**Plasma metabolites in human septic shock compared with cardiogenic shock**

Plasma from adults with septic shock was compared with plasma from adults in cardiogenic shock. Both are forms of circulatory failure treated in intensive care, so the comparison helps separate features linked to infection from those of shock in general. Polar metabolites were measured by untargeted hydrophilic-interaction liquid chromatography–mass spectrometry.

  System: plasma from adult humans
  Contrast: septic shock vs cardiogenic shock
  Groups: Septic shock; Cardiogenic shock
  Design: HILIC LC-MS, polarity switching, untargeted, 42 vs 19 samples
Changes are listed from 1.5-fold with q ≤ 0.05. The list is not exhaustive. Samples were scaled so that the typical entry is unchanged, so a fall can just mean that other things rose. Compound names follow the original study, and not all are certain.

Of 151 compounds tested, 7 were higher and 3 lower in “Septic shock” than in “Cardiogenic shock”.

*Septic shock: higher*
Molecule	Fold change	Consistent replicates	q
Kynurenic acid	2.6-fold	36/42	0.01
Vanillylmandelic acid	2.5-fold	33/42	0.01
N-Acetylcysteine	2.2-fold	33/42	0.01
Gluconic acid	1.9-fold	35/42	0.03
4-Hydroxyphenyllactic acid	1.6-fold	35/42	0.05
N-Acetylputrescine	1.5-fold	33/42	0.02
N-Acetylalanine	1.5-fold	41/42	0.004

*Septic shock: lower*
Name	Fold change	Consistent replicates	q
Dihydroorotic acid	2.3-fold	36/42	0.03
N-Methylaspartic acid or Glutamic acid	2.2-fold	39/42	0.003
Pyrrole-2-carboxylic acid	2.2-fold	36/42	0.02

Kynurenic acid, a tryptophan catabolite made in inflammation, shows the largest increase in septic shock. N-acetylcysteine is also higher, which may reflect treatment as well as metabolism.